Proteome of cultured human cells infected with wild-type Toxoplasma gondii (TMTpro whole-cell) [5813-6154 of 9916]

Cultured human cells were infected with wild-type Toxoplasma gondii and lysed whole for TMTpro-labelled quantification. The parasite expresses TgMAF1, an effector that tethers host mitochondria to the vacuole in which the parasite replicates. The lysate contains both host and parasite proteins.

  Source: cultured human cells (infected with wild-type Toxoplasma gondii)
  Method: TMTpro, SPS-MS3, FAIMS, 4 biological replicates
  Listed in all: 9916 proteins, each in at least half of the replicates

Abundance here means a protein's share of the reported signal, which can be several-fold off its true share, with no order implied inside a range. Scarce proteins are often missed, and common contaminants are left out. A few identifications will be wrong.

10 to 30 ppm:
  AAMP – Angio-associated migratory cell protein from Homo sapiens
  ABCB6 – ATP-binding cassette sub-family B member 6 from Homo sapiens
  ACSF3 – Malonate--CoA ligase ACSF3, mitochondrial from Homo sapiens
  ADGRG1 – Adhesion G-protein coupled receptor G1 from Homo sapiens
  ADPRS – ADP-ribosylhydrolase ARH3 from Homo sapiens
  AFAP1 – Actin filament-associated protein 1 from Homo sapiens
  AFG2B – ATPase family gene 2 protein homolog B from Homo sapiens
  AGFG1 – Arf-GAP domain and FG repeat-containing protein 1 from Homo sapiens
  AGO2 – Protein argonaute-2 from Homo sapiens
  AHDC1 – Transcription factor Gibbin from Homo sapiens
  AIDA – Axin interactor, dorsalization-associated protein from Homo sapiens
  ALDH3B1 – Aldehyde dehydrogenase family 3 member B1 from Homo sapiens
  ALG5 – Dolichyl-phosphate beta-glucosyltransferase from Homo sapiens
  ANO6 – Anoctamin-6 from Homo sapiens
  ANXA3 – Annexin A3 from Homo sapiens
  ARFIP2 – Arfaptin-2 from Homo sapiens
  ARHGEF18 – Rho guanine nucleotide exchange factor 18 from Homo sapiens
  ARPIN – Arpin from Homo sapiens
  ASXL2 – Putative Polycomb group protein ASXL2 from Homo sapiens
  ATP11A – Phospholipid-transporting ATPase IH from Homo sapiens
  B4GALT1 – Beta-1,4-galactosyltransferase 1 from Homo sapiens
  BCAP29 – B-cell receptor-associated protein 29 from Homo sapiens
  BIRC2 – Baculoviral IAP repeat-containing protein 2 from Homo sapiens
  CADM1 – Cell adhesion molecule 1 from Homo sapiens
  CAPN1 – Calpain-1 catalytic subunit from Homo sapiens
  CBS – Cystathionine beta-synthase from Homo sapiens
  CCDC90B – Coiled-coil domain-containing protein 90B, mitochondrial from Homo sapiens
  CD109 – CD109 antigen from Homo sapiens
  CDC7 – Cell division cycle 7-related protein kinase from Homo sapiens
  CDCA7 – Cell division cycle-associated protein 7 from Homo sapiens
  CDK5RAP1 – Mitochondrial tRNA methylthiotransferase CDK5RAP1 from Homo sapiens
  CDK8 – Cyclin-dependent kinase 8 from Homo sapiens
  CDV3 – Protein CDV3 homolog from Homo sapiens
  CENPQ – Centromere protein Q from Homo sapiens
  CERS2 – Ceramide synthase 2 from Homo sapiens
  CHD2 – Chromodomain-helicase-DNA-binding protein 2 from Homo sapiens
  CHMP2B – Charged multivesicular body protein 2b from Homo sapiens
  CHMP5 – Charged multivesicular body protein 5 from Homo sapiens
  CIR1 – Corepressor interacting with RBPJ 1 from Homo sapiens
  CLASRP – CLK4-associating serine/arginine rich protein from Homo sapiens
  CLCN7 – H(+)/Cl(-) exchange transporter 7 from Homo sapiens
  CLIC4 – Chloride intracellular channel protein 4 from Homo sapiens
  CLN5 – Bis(monoacylglycero)phosphate synthase CLN5 from Homo sapiens
  COPS6 – COP9 signalosome complex subunit 6 from Homo sapiens
  CORO2A – Coronin-2A from Homo sapiens
  COX20 – Cytochrome c oxidase assembly protein COX20, mitochondrial from Homo sapiens
  CRLF1 – Cytokine receptor-like factor 1 from Homo sapiens
  CSNK1G2/CSNK1G3 – Casein kinase I isoform gamma-2 from Homo sapiens
  CWF19L2 – CWF19-like protein 2 from Homo sapiens
  CYB5B – Cytochrome b5 type B from Homo sapiens
  DCPS – m7GpppX diphosphatase from Homo sapiens
  DCTN3 – Dynactin subunit 3 from Homo sapiens
  DDI2 – Protein DDI1 homolog 2 from Homo sapiens
  DENR – Density-regulated protein from Homo sapiens
  DHRS7B – Dehydrogenase/reductase SDR family member 7B from Homo sapiens
  DHX34 – Probable ATP-dependent RNA helicase DHX34 from Homo sapiens
  DICER1 – Endoribonuclease Dicer from Homo sapiens
  DNMT3A – DNA (cytosine-5)-methyltransferase 3A from Homo sapiens
  DUS3L – tRNA-dihydrouridine(47) synthase [NAD(P)(+)]-like from Homo sapiens
  EIF2B1 – Translation initiation factor eIF2B subunit alpha from Homo sapiens
  EMC3 – ER membrane protein complex subunit 3 from Homo sapiens
  EPHA5 – Ephrin type-A receptor 5 from Homo sapiens
  EPHX1 – Epoxide hydrolase 1 from Homo sapiens
  EXOC1 – Exocyst complex component 1 from Homo sapiens
  FADD – FAS-associated death domain protein from Homo sapiens
  FADS3 – Fatty acid desaturase 3 from Homo sapiens
  FAIM – Fas apoptotic inhibitory molecule 1 from Homo sapiens
  FAM133B/FAM133A – Protein FAM133B from Homo sapiens
  FBN1 – Fibrillin-1 from Homo sapiens
  FBN2 – Fibrillin-2 from Homo sapiens
  FKBP1A – Peptidyl-prolyl cis-trans isomerase FKBP1A from Homo sapiens
  FLAD1 – FAD synthase from Homo sapiens
  GC – Guanylate cyclase from Toxoplasma gondii
  GOSR1 – Golgi SNAP receptor complex member 1 from Homo sapiens
  GRK6 – G protein-coupled receptor kinase 6 from Homo sapiens
  GTF2H1 – General transcription factor IIH subunit 1 from Homo sapiens
  HEATR3 – HEAT repeat-containing protein 3 from Homo sapiens
  HIBADH – 3-hydroxyisobutyrate dehydrogenase, mitochondrial from Homo sapiens
  HIP1R – Huntingtin-interacting protein 1-related protein from Homo sapiens
  HIRIP3 – HIRA-interacting protein 3 from Homo sapiens
  HSPBP1 – Hsp70-binding protein 1 from Homo sapiens
  IFNGR1 – Interferon gamma receptor 1 from Homo sapiens
  IL27RA – Interleukin-27 receptor subunit alpha from Homo sapiens
  INTS10 – Integrator complex subunit 10 from Homo sapiens
  IPO9 – Importin-9 from Homo sapiens
  ISOC2 – Isochorismatase domain-containing protein 2 from Homo sapiens
  ITPRIP – Inositol 1,4,5-trisphosphate receptor-interacting protein from Homo sapiens
  JADE1 – Protein Jade-1 from Homo sapiens
  KANSL2 – KAT8 regulatory NSL complex subunit 2 from Homo sapiens
  KAT5 – Histone acetyltransferase KAT5 from Homo sapiens
  KIF21A – Kinesin-like protein KIF21A from Homo sapiens
  KIF3A – Kinesin-like protein KIF3A from Homo sapiens
  KMT5B – Histone-lysine N-methyltransferase KMT5B from Homo sapiens
  KYAT3 – Kynurenine--oxoglutarate transaminase 3 from Homo sapiens
  LRRFIP2 – Leucine-rich repeat flightless-interacting protein 2 from Homo sapiens
  LRSAM1 – E3 ubiquitin-protein ligase LRSAM1 from Homo sapiens
  MAGT1 – Dolichyl-diphosphooligosaccharide--protein glycosyltransferase subunit MAGT1 from Homo sapiens
  MBNL1 – Muscleblind-like protein 1 from Homo sapiens
  MCEE – Methylmalonyl-CoA epimerase, mitochondrial from Homo sapiens
  MCRS1 – Microspherule protein 1 from Homo sapiens
  MED9 – Mediator of RNA polymerase II transcription subunit 9 from Homo sapiens
  METTL8 – tRNA N(3)-cytidine methyltransferase METTL8, mitochondrial from Homo sapiens
  MICAL3 – [F-actin]-monooxygenase MICAL3 from Homo sapiens
  MPZL1 – Myelin protein zero-like protein 1 from Homo sapiens
  MRM1 – rRNA methyltransferase 1, mitochondrial from Homo sapiens
  MRPL10 – Large ribosomal subunit protein uL10m from Homo sapiens
  MRPL49 – Large ribosomal subunit protein mL49 from Homo sapiens
  MSL1 – Male-specific lethal 1 homolog from Homo sapiens
  N4BP3 – NEDD4-binding protein 3 from Homo sapiens
  NAB2 – NGFI-A-binding protein 2 from Homo sapiens
  NBR1 – Next to BRCA1 gene 1 protein from Homo sapiens
  NCBP1 – Nuclear cap-binding protein subunit 1 from Homo sapiens
  NCBP2AS2 – Protein NCBP2AS2 from Homo sapiens
  NFKB1 – Nuclear factor NF-kappa-B p105 subunit from Homo sapiens
  NOM1 – Nucleolar MIF4G domain-containing protein 1 from Homo sapiens
  NPTN – Neuroplastin from Homo sapiens
  NRDC – Nardilysin from Homo sapiens
  NUDT12 – NAD-capped RNA hydrolase NUDT12 from Homo sapiens
  NUP160 – Nuclear pore complex protein Nup160 from Homo sapiens
  ODR4 – Protein odr-4 homolog from Homo sapiens
  OGFR – Opioid growth factor receptor from Homo sapiens
  P4HTM – Transmembrane prolyl 4-hydroxylase from Homo sapiens
  PACS1 – Phosphofurin acidic cluster sorting protein 1 from Homo sapiens
  PCSK9 – Proprotein convertase subtilisin/kexin type 9 from Homo sapiens
  PDXK – Pyridoxal kinase from Homo sapiens
  PGM1 – Phosphoglucomutase-1 from Homo sapiens
  PGP – Glycerol-3-phosphate phosphatase from Homo sapiens
  PHF19 – PHD finger protein 19 from Homo sapiens
  PHF2 – Lysine-specific demethylase PHF2 from Homo sapiens
  PISD – Phosphatidylserine decarboxylase proenzyme, mitochondrial from Homo sapiens
  PLEKHA2 – Pleckstrin homology domain-containing family A member 2 from Homo sapiens
  PLEKHF2 – Pleckstrin homology domain-containing family F member 2 from Homo sapiens
  PMM2 – Phosphomannomutase 2 from Homo sapiens
  PNISR – Arginine/serine-rich protein PNISR from Homo sapiens
  POLR2G – DNA-directed RNA polymerase II subunit RPB7 from Homo sapiens
  POLR2H – DNA-directed RNA polymerases I, II, and III subunit RPABC3 from Homo sapiens
  PPIP5K2 – Inositol hexakisphosphate and diphosphoinositol-pentakisphosphate kinase 2 from Homo sapiens
  PPP3CA – Protein phosphatase 3 catalytic subunit alpha from Homo sapiens
  PRAF2 – PRA1 family protein 2 from Homo sapiens
  PRCP – Lysosomal Pro-X carboxypeptidase from Homo sapiens
  PRDM10 – PR domain zinc finger protein 10 from Homo sapiens
  PRPSAP1 – Phosphoribosyl pyrophosphate synthase-associated protein 1 from Homo sapiens
  PRR12 – Proline-rich protein 12 from Homo sapiens
  PSMD14 – 26S proteasome non-ATPase regulatory subunit 14 from Homo sapiens
  PTPRK – Receptor-type tyrosine-protein phosphatase kappa from Homo sapiens
  RABGEF1 – Rab5 GDP/GTP exchange factor from Homo sapiens
  RANBP10 – Ran-binding protein 10 from Homo sapiens
  RASP1 – Rhoptry apical surface protein 1 from Toxoplasma gondii
  REPS1 – RalBP1-associated Eps domain-containing protein 1 from Homo sapiens
  RER1 – Protein RER1 from Homo sapiens
  RNASEH1 – Ribonuclease H1 from Homo sapiens
  RNASEH2A – Ribonuclease H2 subunit A from Homo sapiens
  RNF113A – E3 ubiquitin-protein ligase RNF113A from Homo sapiens
  RNF114 – E3 ubiquitin-protein ligase RNF114 from Homo sapiens
  RNF13 – E3 ubiquitin-protein ligase RNF13 from Homo sapiens
  RNF2 – E3 ubiquitin-protein ligase RING2 from Homo sapiens
  ROCK1 – Rho-associated protein kinase 1 from Homo sapiens
  RPTOR – Regulatory-associated protein of mTOR from Homo sapiens
  RRM2 – Ribonucleoside-diphosphate reductase subunit M2 from Homo sapiens
  SAMHD1 – Deoxynucleoside triphosphate triphosphohydrolase SAMHD1 from Homo sapiens
  SCAF4 – SR-related and CTD-associated factor 4 from Homo sapiens
  SCYL1 – N-terminal kinase-like protein from Homo sapiens
  SEC61A1 – Protein transport protein Sec61 subunit alpha isoform 1 from Homo sapiens
  SELENOO – Protein adenylyltransferase SelO, mitochondrial from Homo sapiens
  SENP3 – Sentrin-specific protease 3 from Homo sapiens
  SEPTIN6 – Septin-6 from Homo sapiens
  SERPINE2 – Glia-derived nexin from Homo sapiens
  SF3B6 – Splicing factor 3B subunit 6 from Homo sapiens
  SH3BP4 – SH3 domain-binding protein 4 from Homo sapiens
  SIGMAR1 – Sigma non-opioid intracellular receptor 1 from Homo sapiens
  SLC35B2 – Adenosine 3'-phospho 5'-phosphosulfate transporter 1 from Homo sapiens
  SLC9A6 – Sodium/hydrogen exchanger 6 from Homo sapiens
  SMAD2/SMAD3 – Mothers against decapentaplegic homolog 2 from Homo sapiens
  SMAD5 – Mothers against decapentaplegic homolog 5 from Homo sapiens
  SMARCAL1 – SWI/SNF-related matrix-associated actin-dependent regulator of chromatin subfamily A-like protein 1 from Homo sapiens
  SPRYD3 – SPRY domain-containing protein 3 from Homo sapiens
  SQLE – Squalene monooxygenase from Homo sapiens
  STRN – Striatin from Homo sapiens
  STRN3 – Striatin-3 from Homo sapiens
  STX18 – Syntaxin-18 from Homo sapiens
  STX7 – Syntaxin-7 from Homo sapiens
  STXBP2 – Syntaxin-binding protein 2 from Homo sapiens
  SUDS3 – Sin3 histone deacetylase corepressor complex component SDS3 from Homo sapiens
  TADA3 – Transcriptional adapter 3 from Homo sapiens
  TAF5 – Transcription initiation factor TFIID subunit 5 from Homo sapiens
  TAF9B – Transcription initiation factor TFIID subunit 9B from Homo sapiens
  TAP2 – Antigen peptide transporter 2 from Homo sapiens
  TBC1D15 – TBC1 domain family member 15 from Homo sapiens
  TGFB1 – Transforming growth factor beta-1 proprotein from Homo sapiens
  TGGT1_200280 – WD domain, G-beta repeat-containing protein from Toxoplasma gondii
  TGGT1_201250 – Putative histone lysine methyltransferase, SET from Toxoplasma gondii
  TGGT1_201760 – Uncharacterized protein from Toxoplasma gondii
  TGGT1_202780 – Rhoptry kinase family protein ROP25 from Toxoplasma gondii
  TGGT1_203362 – Prefoldin subunit from Toxoplasma gondii
  TGGT1_203540 – Putative RNA binding protein from Toxoplasma gondii
  TGGT1_203940 – ABC1 protein from Toxoplasma gondii
  TGGT1_205650 – AP2 domain transcription factor AP2VIIa-3 from Toxoplasma gondii
  TGGT1_206490 – ICE family protease (Caspase) p20 domain-containing protein from Toxoplasma gondii
  TGGT1_206500 – Methyltransferase from Toxoplasma gondii
  TGGT1_209190 – ABC transporter transmembrane region domain-containing protein from Toxoplasma gondii
  TGGT1_211630 – Uncharacterized protein from Toxoplasma gondii
  TGGT1_213060 – WD domain, G-beta repeat-containing protein from Toxoplasma gondii
  TGGT1_213740 – Methyltransferase domain-containing protein from Toxoplasma gondii
  TGGT1_214470 – Ulp1 protease family, C-terminal catalytic domain-containing protein from Toxoplasma gondii
  TGGT1_214590 – Micro-fibrillar-associated protein 1 from Toxoplasma gondii
  TGGT1_214740 – Uncharacterized protein from Toxoplasma gondii
  TGGT1_218358 – Zinc knuckle domain-containing protein from Toxoplasma gondii
  TGGT1_219100 – Cyclin-dependent kinases regulatory subunit from Toxoplasma gondii
  TGGT1_221200B – CW-type Zinc Finger protein from Toxoplasma gondii
  TGGT1_223855 – RNA recognition motif-containing protein from Toxoplasma gondii
  TGGT1_224490 – Polyprenyl synthetase superfamily protein from Toxoplasma gondii
  TGGT1_224650 – mRNA 5'-phosphatase from Toxoplasma gondii
  TGGT1_224740 – DUF3752 domain-containing protein from Toxoplasma gondii
  TGGT1_227980 – Uncharacterized protein from Toxoplasma gondii
  TGGT1_228330 – protein-serine/threonine phosphatase from Toxoplasma gondii
  TGGT1_230230 – Pre-mRNA polyadenylation factor Fip1 domain-containing protein from Toxoplasma gondii
  TGGT1_230710 – Cell division protein CDC48 from Toxoplasma gondii
  TGGT1_231890 – Putative beta-ketoacyl-acyl carrier protein synthase III from Toxoplasma gondii
  TGGT1_232030 – Uncharacterized protein from Toxoplasma gondii
  TGGT1_232610 – Histone acetyltransferase subunit nua4 protein from Toxoplasma gondii
  TGGT1_233850 – CCDC43 PWI-like domain-containing protein from Toxoplasma gondii
  TGGT1_235140 – Uncharacterized protein from Toxoplasma gondii
  TGGT1_236240 – non-specific serine/threonine protein kinase from Toxoplasma gondii
  TGGT1_236780 – Zinc finger, C3HC4 type (RING finger) domain-containing protein from Toxoplasma gondii
  TGGT1_236930 – Uncharacterized protein from Toxoplasma gondii
  TGGT1_237470 – Glycine cleavage T-protein (Aminomethyl transferase) domain-containing protein from Toxoplasma gondii
  TGGT1_237500 – Protein phosphatase 2C domain-containing protein from Toxoplasma gondii
  TGGT1_237870 – FYVE zinc finger domain-containing protein from Toxoplasma gondii
  TGGT1_240660 – rRNA-processing protein EFG1 from Toxoplasma gondii
  TGGT1_241840 – CUE domain-containing protein from Toxoplasma gondii
  TGGT1_243290 – Transmembrane protein from Toxoplasma gondii
  TGGT1_243590 – Endonuclease/exonuclease/phosphatase family protein from Toxoplasma gondii
  TGGT1_244300 – Uncharacterized protein from Toxoplasma gondii
  TGGT1_244500 – Tubulin-tyrosine ligase family protein from Toxoplasma gondii
  TGGT1_246600 – ABC1 family protein from Toxoplasma gondii
  TGGT1_246800 – acylaminoacyl-peptidase from Toxoplasma gondii
  TGGT1_247250 – RbAp46 from Toxoplasma gondii
  TGGT1_247400 – Transmembrane protein from Toxoplasma gondii
  TGGT1_247730 – AP2 domain transcription factor AP2XII-5 from Toxoplasma gondii
  TGGT1_248100 – Synaptobrevin protein from Toxoplasma gondii
  TGGT1_248250 – Putative translation initiation factor IF-2 from Toxoplasma gondii
  TGGT1_248360 – Uncharacterized protein from Toxoplasma gondii
  TGGT1_249000 – Regulator of chromosome condensation (RCC1) repeat-containing protein from Toxoplasma gondii
  TGGT1_249530 – Putative exportin 1 from Toxoplasma gondii
  TGGT1_250330 – DDRGK domain protein from Toxoplasma gondii
  TGGT1_251410 – Tetratricopeptide repeat-containing protein from Toxoplasma gondii
  TGGT1_253380 – AP2 domain transcription factor AP2III-2 from Toxoplasma gondii
  TGGT1_253400 – MRH domain-containing protein from Toxoplasma gondii
  TGGT1_253520 – U3 small nucleolar RNA-associated protein 6 protein from Toxoplasma gondii
  TGGT1_253950 – FAM50A/XAP5 C-terminal domain-containing protein from Toxoplasma gondii
  TGGT1_254540 – CDP-alcohol phosphatidyltransferase superfamily protein from Toxoplasma gondii
  TGGT1_257440 – SCO1/SenC protein from Toxoplasma gondii
  TGGT1_258010 – Putative calcium signaling protein kinase RAD53 from Toxoplasma gondii
  TGGT1_260200 – RNA helicase from Toxoplasma gondii
  TGGT1_261850 – Putative helicase from Toxoplasma gondii
  TGGT1_262450 – Dymeclin from Toxoplasma gondii
  TGGT1_262550 – Uncharacterized protein from Toxoplasma gondii
  TGGT1_263360 – WD domain, G-beta repeat-containing protein from Toxoplasma gondii
  TGGT1_264130 – Pre-mRNA-splicing factor CWC26, related protein from Toxoplasma gondii
  TGGT1_265460 – Ppg3 from Toxoplasma gondii
  TGGT1_265470 – Uncharacterized protein from Toxoplasma gondii
  TGGT1_267370 – Kinesin motor domain-containing protein from Toxoplasma gondii
  TGGT1_267440 – RING-type E3 ubiquitin transferase from Toxoplasma gondii
  TGGT1_267740 – Transmembrane protein from Toxoplasma gondii
  TGGT1_268590 – Rhomboid-like protease from Toxoplasma gondii
  TGGT1_269260 – Transmembrane protein from Toxoplasma gondii
  TGGT1_271760 – Seryl-tRNA synthetase (SerRS2) from Toxoplasma gondii
  TGGT1_271910 – DnaJ domain-containing protein from Toxoplasma gondii
  TGGT1_272030B – Kelch repeat-containing protein from Toxoplasma gondii
  TGGT1_272040 – WD domain, G-beta repeat-containing protein from Toxoplasma gondii
  TGGT1_273400 – Saposin B-type domain-containing protein from Toxoplasma gondii
  TGGT1_277710 – Uncharacterized protein from Toxoplasma gondii
  TGGT1_278720 – Uncharacterized protein from Toxoplasma gondii
  TGGT1_280400 – Q-cell neuroblast polarization protein from Toxoplasma gondii
  TGGT1_280750 – Enhancer of rudimentary homolog from Toxoplasma gondii
  TGGT1_281610 – Uncharacterized protein from Toxoplasma gondii
  TGGT1_283878 – RNA recognition motif-containing protein from Toxoplasma gondii
  TGGT1_286240 – Putative kelch repeat protein from Toxoplasma gondii
  TGGT1_286530 – Transmembrane protein from Toxoplasma gondii
  TGGT1_286690 – DNA/RNA-binding protein KIN17 domain-containing protein from Toxoplasma gondii
  TGGT1_287970 – Uncharacterized protein from Toxoplasma gondii
  TGGT1_288030 – Transmembrane protein from Toxoplasma gondii
  TGGT1_288240 – GRIP domain-containing protein from Toxoplasma gondii
  TGGT1_288570 – Uncharacterized protein from Toxoplasma gondii
  TGGT1_291620 – REJ domain-containing protein from Toxoplasma gondii
  TGGT1_291850 – 40S ribosomal protein S30 from Toxoplasma gondii
  TGGT1_292235 – RING-type domain-containing protein from Toxoplasma gondii
  TGGT1_293310 – Putative ribosomal protein L20 from Toxoplasma gondii
  TGGT1_293390 – Holocytochrome c-type synthase from Toxoplasma gondii
  TGGT1_295420 – Uncharacterized protein from Toxoplasma gondii
  TGGT1_295650 – Uncharacterized protein from Toxoplasma gondii
  TGGT1_295680 – Putative periodic tryptophan protein PWP2 from Toxoplasma gondii
  TGGT1_297160 – Uncharacterized protein from Toxoplasma gondii
  TGGT1_297230 – Vps53 family protein from Toxoplasma gondii
  TGGT1_297890 – Uncharacterized protein from Toxoplasma gondii
  TGGT1_297940 – Single-strand binding protein from Toxoplasma gondii
  TGGT1_297970 – aspartyl aminopeptidase from Toxoplasma gondii
  TGGT1_300030 – Uncharacterized protein from Toxoplasma gondii
  TGGT1_307860 – Transmembrane protein from Toxoplasma gondii
  TGGT1_308000 – Gpi16 subunit, GPI transamidase component protein from Toxoplasma gondii
  TGGT1_309780 – Rrp15p from Toxoplasma gondii
  TGGT1_310118 – Small ribosomal subunit protein mS29 from Toxoplasma gondii
  TGGT1_310190 – PIK3R4 kinase-related protein (Incomplete catalytic triad) from Toxoplasma gondii
  TGGT1_311770 – Uncharacterized protein from Toxoplasma gondii
  TGGT1_312300 – Sec7 domain-containing protein from Toxoplasma gondii
  TGGT1_313300 – YL1 nuclear protein C-terminal domain-containing protein from Toxoplasma gondii
  TGGT1_314280 – AAR2 protein from Toxoplasma gondii
  TGGT1_316650 – Uncharacterized protein from Toxoplasma gondii
  TGGT1_318590 – MRP family domain-containing protein from Toxoplasma gondii
  TGGT1_319300 – Glycosylphosphatidylinositol anchor attachment protein 1 from Toxoplasma gondii
  TGGT1_319640 – Transmembrane protein from Toxoplasma gondii
  TGGT1_319930 – SIT4 phosphatase-associated protein from Toxoplasma gondii
  TGGT1_320750 – GDP dissociation inhibitor from Toxoplasma gondii
  TMEM11 – Transmembrane protein 11, mitochondrial from Homo sapiens
  TMEM132A – Transmembrane protein 132A from Homo sapiens
  TMEM33 – Transmembrane protein 33 from Homo sapiens
  TRIM32 – E3 ubiquitin-protein ligase TRIM32 from Homo sapiens
  TRMT6 – tRNA (adenine(58)-N(1))-methyltransferase non-catalytic subunit TRM6 from Homo sapiens
  TTLL12 – Tubulin--tyrosine ligase-like protein 12 from Homo sapiens
  TUBB2A/TUBB2B – Tubulin beta-2A chain from Homo sapiens
  UBE2K – Ubiquitin-conjugating enzyme E2 K from Homo sapiens
  UBXN7 – UBX domain-containing protein 7 from Homo sapiens
  UCHL3 – Ubiquitin carboxyl-terminal hydrolase isozyme L3 from Homo sapiens
  UFM1 – Ubiquitin-fold modifier 1 from Homo sapiens
  UGGT2 – UDP-glucose:glycoprotein glucosyltransferase 2 from Homo sapiens
  URI1 – Unconventional prefoldin RPB5 interactor 1 from Homo sapiens
  USP1 – Ubiquitin carboxyl-terminal hydrolase 1 from Homo sapiens
  USP9X – Ubiquitin carboxyl-terminal hydrolase 9X from Homo sapiens
  VEZT – Vezatin from Homo sapiens
  VPS26A – Vacuolar protein sorting-associated protein 26A from Homo sapiens
  WDR26 – WD repeat-containing protein 26 from Homo sapiens
  WDR48 – WD repeat-containing protein 48 from Homo sapiens
  WDR70 – WD repeat-containing protein 70 from Homo sapiens
  WRN – Bifunctional 3'-5' exonuclease/ATP-dependent helicase WRN from Homo sapiens
  ZBTB21 – Zinc finger and BTB domain-containing protein 21 from Homo sapiens
  ZCCHC7 – Zinc finger CCHC domain-containing protein 7 from Homo sapiens
  ZFHX3 – Zinc finger homeobox protein 3 from Homo sapiens
  ZFP62 – Zinc finger protein 62 homolog from Homo sapiens
  ZFP91 – E3 ubiquitin-protein ligase ZFP91 from Homo sapiens
  ZNF24 – Zinc finger protein 24 from Homo sapiens
  ZNF532 – Zinc finger protein 532 from Homo sapiens
  ZNF579 – Zinc finger protein 579 from Homo sapiens